SCO4331 – Molecular chaperone Hsp90, Streptomyces coelicolor

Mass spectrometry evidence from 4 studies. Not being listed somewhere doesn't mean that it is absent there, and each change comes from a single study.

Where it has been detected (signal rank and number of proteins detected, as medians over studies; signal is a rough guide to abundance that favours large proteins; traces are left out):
* cultured cells  rank 720 of 1900 (4 studies, 500 to 920)

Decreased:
* strain 2H1A vs wild type — Streptomyces coelicolor colonies grown on SFM agar — 1.5× (n=3)
* strain 2H1I vs wild type — Streptomyces coelicolor colonies grown on SFM agar — 2.4× (n=3)
* strain 8H1B vs wild type — Streptomyces coelicolor colonies grown on SFM agar — 2× (n=3)
* strain 9H1A vs wild type — Streptomyces coelicolor colonies grown on SFM agar — 2.6× (n=3)